## lsrF (3-hydroxy-5-phosphonooxypentane-2,4-dione thiolase), Yersinia pestis [Q7CG47]

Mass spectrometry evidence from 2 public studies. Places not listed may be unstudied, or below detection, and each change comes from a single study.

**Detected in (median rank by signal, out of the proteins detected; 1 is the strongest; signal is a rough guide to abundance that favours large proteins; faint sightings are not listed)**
- flea proventriculus (Yersinia pestis with Xenopsylla cheopis) [rank 45 of 1300 (1 study)]
- cultured cells [rank 360 of 1600 (1 study)]

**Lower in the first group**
- Yersinia pestis KIM10+ grown in LB broth at 21 °C to mid-exponential phase | hdfR deletion vs wild type, grown at 21 °C | 1.9x (n=5)
- Yersinia pestis KIM10+ grown in LB broth at 37 °C to mid-exponential phase | hdfR deletion vs wild type, grown at 37 °C | 1.8x (n=5)